clec-51 (C-type LECtin), Caenorhabditis elegans

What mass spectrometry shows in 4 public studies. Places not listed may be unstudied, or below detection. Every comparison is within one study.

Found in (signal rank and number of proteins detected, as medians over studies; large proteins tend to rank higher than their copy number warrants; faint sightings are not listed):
* young adult — no. 2100 of 4900 (1 study)
* larva — no. 2000 of 3300 (1 study)

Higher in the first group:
* whole daf-2(e1370) mutant Caenorhabditis elegans larvae; L3 larvae (exiting dauer) vs dauer larvae: quantified only in L3 larva (n=3)

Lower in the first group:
* whole L1 larvae of Caenorhabditis elegans (wild type N2); UV-B (60 mJ/cm2, 6 h) vs mock treatment: 1.8× (n=5)
* whole Caenorhabditis elegans worms; ufd-3 mutant vs wild type: 1.9× (n=3)